**CPB1, Carboxypeptidase B1 in Aedes aegypti**

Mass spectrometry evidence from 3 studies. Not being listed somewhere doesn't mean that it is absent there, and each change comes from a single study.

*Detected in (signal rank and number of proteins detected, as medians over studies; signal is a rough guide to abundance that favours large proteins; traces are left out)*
  hemolymph  rank 80 of 1100 (1 study)
  embryo (Aedes aegypti with Wolbachia pipientis)  rank 170 of 1000 (1 study)
  adult female  rank 220 of 450 (1 study)

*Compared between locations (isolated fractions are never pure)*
  early embryo vs testis, in Aedes aegypti: 34-fold higher (n=3)